**JEQ12_009316 Clusterin in Ovis aries**

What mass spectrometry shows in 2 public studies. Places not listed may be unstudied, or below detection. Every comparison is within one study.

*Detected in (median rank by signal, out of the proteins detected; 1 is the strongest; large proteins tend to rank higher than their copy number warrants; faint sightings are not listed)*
- liver	#1400 of 4800 (1 study)

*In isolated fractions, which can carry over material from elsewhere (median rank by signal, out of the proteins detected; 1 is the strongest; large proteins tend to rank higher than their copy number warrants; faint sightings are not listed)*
- amniotic epithelial cells, microvesicle-depleted culture medium	#110 of 2100 (1 study)
- amniotic epithelial cells, culture medium	#140 of 2400 (1 study)